Nucleotides and cofactors in human PC-3 prostate cancer cells held in suspension (HILIC LC-MS)

PC-3 prostate cancer cells were detached, resuspended in serum-free DMEM and held in suspension as unsheared controls for a fluid shear stress experiment. Snap-frozen pellets were analysed by HILIC LC-MS with a targeted library. The library covers nucleotides, deoxynucleotides, NAD(P)(H), FAD, glutathione and related metabolites.

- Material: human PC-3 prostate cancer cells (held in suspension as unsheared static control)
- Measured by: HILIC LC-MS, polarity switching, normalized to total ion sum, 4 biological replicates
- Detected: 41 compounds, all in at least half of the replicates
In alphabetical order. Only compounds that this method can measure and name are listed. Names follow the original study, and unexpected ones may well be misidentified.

- Adenine
- Adenosine
- Adenosine 3',5'-diphosphate
- AMP
- ATP
- cAMP
- CDP
- CMP
- Creatine
- CTP
- dATP
- dCMP
- Deoxyadenosine
- dGDP
- dGTP
- dTDP
- dTTP
- FAD
- GDP
- Glutathione
- Glutathione disulfide
- GMP
- GTP
- Guanine
- Guanosine
- Hypoxanthine
- IDP
- IMP
- Inosine
- NAD+
- NADH
- NADP+
- NADPH
- Thiamine monophosphate
- Thymine
- UDP
- UMP
- Uracil
- Uridine
- Xanthosine
- XMP